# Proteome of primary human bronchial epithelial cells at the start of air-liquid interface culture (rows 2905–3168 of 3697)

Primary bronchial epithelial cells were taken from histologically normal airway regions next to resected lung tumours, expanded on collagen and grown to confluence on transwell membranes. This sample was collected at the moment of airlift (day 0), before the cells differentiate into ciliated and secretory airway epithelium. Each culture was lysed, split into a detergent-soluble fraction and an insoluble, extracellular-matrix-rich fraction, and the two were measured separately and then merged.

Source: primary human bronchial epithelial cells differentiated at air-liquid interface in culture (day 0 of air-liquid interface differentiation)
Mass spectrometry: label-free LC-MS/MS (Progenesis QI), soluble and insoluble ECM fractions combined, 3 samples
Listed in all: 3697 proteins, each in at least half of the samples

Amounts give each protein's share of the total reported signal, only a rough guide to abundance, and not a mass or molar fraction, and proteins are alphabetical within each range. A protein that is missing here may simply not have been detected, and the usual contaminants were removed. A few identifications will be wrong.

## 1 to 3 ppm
ABCF3 ATP-binding cassette sub-family F member 3
ABHD16A/ARSH Phosphatidylserine lipase ABHD16A
ABR Active breakpoint cluster region-related protein
ACSS2 Acetyl-coenzyme A synthetase, cytoplasmic
ACTR10 Actin-related protein 10
AIP AH receptor-interacting protein
AKAP8L A-kinase anchor protein 8-like
ALG5 Dolichyl-phosphate beta-glucosyltransferase
ANKRD28 Serine/threonine-protein phosphatase 6 regulatory ankyrin repeat subunit A
ANPEP Aminopeptidase N
APPL1 DCC-interacting protein 13-alpha
ARHGEF2 Rho guanine nucleotide exchange factor 2
ASNS Asparagine synthetase [glutamine-hydrolyzing]
ATG7 Ubiquitin-like modifier-activating enzyme ATG7
ATP6V0A4 V-type proton ATPase 116 kDa subunit a 4
BCAR1 Breast cancer anti-estrogen resistance protein 1
BCAS2 Pre-mRNA-splicing factor SPF27
BCAT2 Branched-chain-amino-acid aminotransferase, mitochondrial
BCS1L Mitochondrial chaperone BCS1
BMP1/TLL2/TLL1 Bone morphogenetic protein 1
C6orf132 Uncharacterized protein C6orf132
C7orf57 Uncharacterized protein C7orf57
CCDC187 Coiled-coil domain-containing protein 187
CDIPT CDP-diacylglycerol--inositol 3-phosphatidyltransferase
CDK12 Cyclin-dependent kinase 12
CDKN2A/CDKN2B Cyclin-dependent kinase inhibitor 2A
CDS1 Phosphatidate cytidylyltransferase 1
CELF1 CUGBP Elav-like family member 1
CEP290 Centrosomal protein of 290 kDa
CERT1 Ceramide transfer protein
CFAP53 Cilia- and flagella-associated protein 53
CFH Complement factor H
CFL2 Cofilin-2
CHCHD6 MICOS complex subunit MIC25
CHMP4A Charged multivesicular body protein 4a
CNPY3 Protein canopy homolog 3
CNTRL Centriolin
COL7A1 Collagen alpha-1(VII) chain
CRACDL CRACD-like protein
CUL2 Cullin-2
CUL5 Cullin-5
CZIB CXXC motif containing zinc binding protein
DCPS m7GpppX diphosphatase
DDX31 ATP-dependent DNA helicase DDX31
DGAT1 Diacylglycerol O-acyltransferase 1
DIP2B Disco-interacting protein 2 homolog B
DNAAF2 Protein kintoun
DNAJB13 DnaJ homolog subfamily B member 13
DNALI1 Axonemal dynein light intermediate polypeptide 1
DOCK9 Dedicator of cytokinesis protein 9
DPF2 Zinc finger protein ubi-d4
DPYSL2/CRMP1 Dihydropyrimidinase-related protein 2
DRG2 Developmentally-regulated GTP-binding protein 2
DYNC2I1 Cytoplasmic dynein 2 intermediate chain 1
EDC4 Enhancer of mRNA-decapping protein 4
EFHB EF-hand domain-containing family member B
EIF1AY Eukaryotic translation initiation factor 1A, Y-chromosomal
EIF2B2 Translation initiation factor eIF2B subunit beta
EIF2D Eukaryotic translation initiation factor 2D
EMC8 ER membrane protein complex subunit 8
EML6 Echinoderm microtubule-associated protein-like 6
ENTPD5 Nucleoside diphosphate phosphatase ENTPD5
EPB41 Protein 4.1
EPHX2 Bifunctional epoxide hydrolase 2
EPN1 Epsin-1
ERAP2 Endoplasmic reticulum aminopeptidase 2
ERBB2/ERBB4/MAP3K9 Receptor tyrosine-protein kinase erbB-2
ERC1 ELKS/Rab6-interacting/CAST family member 1
ERG28 Ergosterol biosynthetic protein 28 homolog
EXOC6B Exocyst complex component 6B
EXOSC9 Exosome complex component RRP45
FAH Fumarylacetoacetase
FAR1 Fatty acyl-CoA reductase 1
FBXL8 F-box/LRR-repeat protein 8
FBXO2 F-box only protein 2
FER1L6 Fer-1-like protein 6
FOXK1/FOXK2 Forkhead box protein K1
FSIP2 Fibrous sheath-interacting protein 2
GATAD2A Transcriptional repressor p66-alpha
GCA Grancalcin
GCDH Glutaryl-CoA dehydrogenase, mitochondrial
GCHFR GTP cyclohydrolase 1 feedback regulatory protein
GGT1/GGT3P/GGTLC3 Glutathione hydrolase 1 proenzyme
GIGYF2 GRB10-interacting GYF protein 2
GNA15 Guanine nucleotide-binding protein subunit alpha-15
GOLGA3 Golgin subfamily A member 3
GOLGA4 Golgin subfamily A member 4
GOPC Golgi-associated PDZ and coiled-coil motif-containing protein
GPAA1 GPI-anchor transamidase component GPAA1
GRWD1 Glutamate-rich WD repeat-containing protein 1
GSTA1/GSTA3/GSTA5 Glutathione S-transferase A1
GSTT1 Glutathione S-transferase theta-1
GTF2F2 General transcription factor IIF subunit 2
H2BC20P Putative histone H2B type 2-C
HDHD2 Haloacid dehalogenase-like hydrolase domain-containing protein 2
HECTD1 E3 ubiquitin-protein ligase HECTD1
HINT3 Adenosine 5'-monophosphoramidase HINT3
HLA-A HLA class I histocompatibility antigen, A alpha chain
HOOK1 Protein Hook homolog 1
HPCAL1 Hippocalcin-like protein 1
HSBP1 Heat shock factor-binding protein 1
IAH1 Isoamyl acetate-hydrolyzing esterase 1 homolog
IDO1 Indoleamine 2,3-dioxygenase 1
IFT20 Intraflagellar transport protein 20 homolog
IFT56 Intraflagellar transport protein 56
IFT74 Intraflagellar transport protein 74 homolog
IGFBP7 Insulin-like growth factor-binding protein 7
IK Protein Red
IQCA1 Dynein regulatory complex protein 11
IRGQ Immunity-related GTPase family Q protein
ISG15 Ubiquitin-like protein ISG15
ISYNA1 Inositol-3-phosphate synthase 1
KIF3A Kinesin-like protein KIF3A
KIF3B Kinesin-like protein KIF3B
KLC4 Kinesin light chain 4
LACTB Serine beta-lactamase-like protein LACTB, mitochondrial
LANCL2 LanC-like protein 2
LARP4 La-related protein 4
LARP7 La-related protein 7
LAS1L Ribosomal biogenesis protein LAS1L
LRRC1 Leucine-rich repeat-containing protein 1
LRRFIP2 Leucine-rich repeat flightless-interacting protein 2
MAGED2/TRO Melanoma-associated antigen D2
MAK/CILK1 Serine/threonine-protein kinase MAK
MAK16 Protein MAK16 homolog
MBD2 Methyl-CpG-binding domain protein 2
MEMO1 Protein MEMO1
MET Hepatocyte growth factor receptor
MICU2 Calcium uptake protein 2, mitochondrial
MINK1/TNIK Misshapen-like kinase 1
MKI67 Proliferation marker protein Ki-67
MRPL22 Large ribosomal subunit protein uL22m
MRPL23 Large ribosomal subunit protein uL23m
MRPL45 Large ribosomal subunit protein mL45
MRPL46 Large ribosomal subunit protein mL46
MRPS25 Small ribosomal subunit protein mS25
MYEF2/FLACC1 Myelin expression factor 2
MYO5B Unconventional myosin-Vb
NADSYN1 Glutamine-dependent NAD(+) synthetase
NBN Nibrin
NDUFB5 NADH dehydrogenase [ubiquinone] 1 beta subcomplex subunit 5, mitochondrial
NDUFB7 NADH dehydrogenase [ubiquinone] 1 beta subcomplex subunit 7
NME9 Thioredoxin domain-containing protein 6
NOC4L Nucleolar complex protein 4 homolog
NT5C3A Cytosolic 5'-nucleotidase 3A
NUBP2 Cytosolic Fe-S cluster assembly factor NUBP2
NUTF2 Nuclear transport factor 2
OAS1 2'-5'-oligoadenylate synthase 1
OGA Protein O-GlcNAcase
PACS1 Phosphofurin acidic cluster sorting protein 1
PAFAH1B3 Platelet-activating factor acetylhydrolase IB subunit alpha1
PALMD Palmdelphin
PAPOLA Poly(A) polymerase alpha
PARP9 Protein mono-ADP-ribosyltransferase PARP9
PCYT2 Ethanolamine-phosphate cytidylyltransferase
PDCD11 Protein RRP5 homolog
PDE12 2',5'-phosphodiesterase 12
PDIA5 Protein disulfide-isomerase A5
PDS5B Sister chromatid cohesion protein PDS5 homolog B
PDZD8 PDZ domain-containing protein 8
PELO Protein pelota homolog
PGGT1B Geranylgeranyl transferase type-1 subunit beta
PHF6 PHD finger protein 6
PI4KA Phosphatidylinositol 4-kinase alpha
PIGO GPI ethanolamine phosphate transferase 3, catalytic subunit
PIGT GPI-anchor transamidase component PIGT
PLAU Urokinase-type plasminogen activator
PLD1 Phospholipase D1
PLEKHA5 Pleckstrin homology domain-containing family A member 5
PPFIA1/PPFIA4 Liprin-alpha-1
PPP2CA Serine/threonine-protein phosphatase 2A catalytic subunit alpha isoform
PPP4C Serine/threonine-protein phosphatase 4 catalytic subunit
PQBP1 Polyglutamine-binding protein 1
PRODH Proline dehydrogenase 1, mitochondrial
PROM2 Prominin-2
PRRC1 Protein PRRC1
PSIP1 PC4 and SFRS1-interacting protein
PSMB9 Proteasome subunit beta type-9
PYCARD Apoptosis-associated speck-like protein containing a CARD
RAB38 Ras-related protein Rab-38
RAP2C Ras-related protein Rap-2c
RBM10 RNA-binding protein 10
RBMXL1 RNA binding motif protein, X-linked-like-1
RELA Transcription factor p65
RNF170 E3 ubiquitin-protein ligase RNF170
RPS4Y1 Small ribosomal subunit protein eS4, Y isoform 1
RPS6KA3/RPS6KA6 Ribosomal protein S6 kinase alpha-3
RRP7A Ribosomal RNA-processing protein 7 homolog A
RSPH14 Radial spoke head 14 homolog
SC5D Lathosterol oxidase
SELENOH Selenoprotein H
SERPINB9 Serpin B9
SERPINF1 Pigment epithelium-derived factor
SH3GLB2 Endophilin-B2
SLC15A2 Solute carrier family 15 member 2
SLC30A9 Proton-coupled zinc antiporter SLC30A9, mitochondrial
SMC2 Structural maintenance of chromosomes protein 2
SPAG9 C-Jun-amino-terminal kinase-interacting protein 4
SPEF1 Sperm flagellar protein 1
SRR Serine racemase
STARD5 StAR-related lipid transfer protein 5
STK26/STK25 Serine/threonine-protein kinase 26
STK3/STK4 Serine/threonine-protein kinase 3
SURF1 Surfeit locus protein 1
SYNJ2BP Synaptojanin-2-binding protein
SYNPO Synaptopodin
TACO1 Translational activator of cytochrome c oxidase 1
TARS2 Threonine--tRNA ligase, mitochondrial
TEX10 Testis-expressed protein 10
THOC1 THO complex subunit 1
TM7SF2 Delta(14)-sterol reductase TM7SF2
TMCO3 Transmembrane and coiled-coil domain-containing protein 3
TMEM214 Transmembrane protein 214
TMEM68 DGAT1/2-independent enzyme synthesizing storage lipids
TNFAIP8L1 Tumor necrosis factor alpha-induced protein 8-like protein 1
TPM2 Tropomyosin beta chain
TRIM56 E3 ubiquitin-protein ligase TRIM56
TRIOBP TRIO and F-actin-binding protein
TRIP11 Thyroid receptor-interacting protein 11
TRIP12 E3 ubiquitin-protein ligase TRIP12
TUBGCP2 Gamma-tubulin complex component 2
UBE2Z Ubiquitin-conjugating enzyme E2 Z
UBE3A Ubiquitin-protein ligase E3A
UFD1 Ubiquitin recognition factor in ER-associated degradation protein 1
UGT1A10 UDP-glucuronosyltransferase 1A10
VANGL1 Vang-like protein 1
VPS37B Vacuolar protein sorting-associated protein 37B
VWA8 von Willebrand factor A domain-containing protein 8
WASHC2C WASH complex subunit 2C
WDR3 WD repeat-containing protein 3
WDR47 WD repeat-containing protein 47
WDR82 WD repeat-containing protein 82
WNT7A Protein Wnt-7a
XPNPEP3 Xaa-Pro aminopeptidase 3
YIPF2 Protein YIPF2
YIPF3 Protein YIPF3
ZNF26 Zinc finger protein 26
ZNF638 Zinc finger protein 638

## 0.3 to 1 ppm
ACADS Short-chain specific acyl-CoA dehydrogenase, mitochondrial
APOD Apolipoprotein D
AQR RNA helicase aquarius
ATP8B1 Phospholipid-transporting ATPase IC
BZW2 eIF5-mimic protein 1
CELSR1 Cadherin EGF LAG seven-pass G-type receptor 1
CFAP36 Cilia- and flagella-associated protein 36
CIMAP3 Ciliary microtubule-associated protein 3
DHODH Dihydroorotate dehydrogenase (quinone), mitochondrial
EXOC2 Exocyst complex component 2
EXOSC10 Exosome complex component 10
EXPH5 Exophilin-5
HDHD5 Haloacid dehalogenase-like hydrolase domain-containing 5
HERC4 Probable E3 ubiquitin-protein ligase HERC4
HSD17B11 Estradiol 17-beta-dehydrogenase 11
MAP4K4 Mitogen-activated protein kinase kinase kinase kinase 4
MSH2/DSTYK DNA mismatch repair protein Msh2
MT-ND5 NADH-ubiquinone oxidoreductase chain 5
NELFB Negative elongation factor B
NOMO3 BOS complex subunit NOMO3
PDPR Pyruvate dehydrogenase phosphatase regulatory subunit, mitochondrial
PIEZO1 Piezo-type mechanosensitive ion channel component 1
PIH1D1 PIH1 domain-containing protein 1
SLC25A40 Mitochondrial glutathione transporter SLC25A40
STX6 Syntaxin-6
ZNF800 Zinc finger protein 800